**PSMA2 – Proteasome subunit alpha type in Felis catus**

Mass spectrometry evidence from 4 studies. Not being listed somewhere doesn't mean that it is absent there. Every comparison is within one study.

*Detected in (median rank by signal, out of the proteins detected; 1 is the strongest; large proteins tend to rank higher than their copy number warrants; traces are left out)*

brain [no. 420 of 1300 (1 study)]
oocytes [no. 800 of 3200 (1 study)]
renal cortex [no. 960 of 2600 (1 study)]
renal medulla [no. 1000 of 2400 (1 study)]
connective tissue [no. 970 of 1800 (1 study)]
skeletal muscle [no. 1200 of 2100 (1 study)]